== LDBPK_071020 Splicing factor ptsr1-like protein, Leishmania donovani ==

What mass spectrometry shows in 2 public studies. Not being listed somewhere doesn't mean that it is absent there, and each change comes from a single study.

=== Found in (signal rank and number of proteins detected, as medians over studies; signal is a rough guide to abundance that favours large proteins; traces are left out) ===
cultured cells  no. 240 of 5800 (2 studies, 220 to 250)
axenic amastigotes  no. 240 of 2500 (1 study)

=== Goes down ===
24 h putrescine starvation vs putrescine-supplemented 0 h [Leishmania donovani ornithine decarboxylase deletion (del-odc) promastigotes]: 1.6× (n=3)
48 h putrescine starvation vs putrescine-supplemented 0 h [Leishmania donovani ornithine decarboxylase deletion (del-odc) promastigotes]: 2.3× (n=3)
48 h spermidine starvation vs spermidine-supplemented 0 h [Leishmania donovani spermidine synthase deletion (del-spdsyn) promastigotes]: 2× (n=3)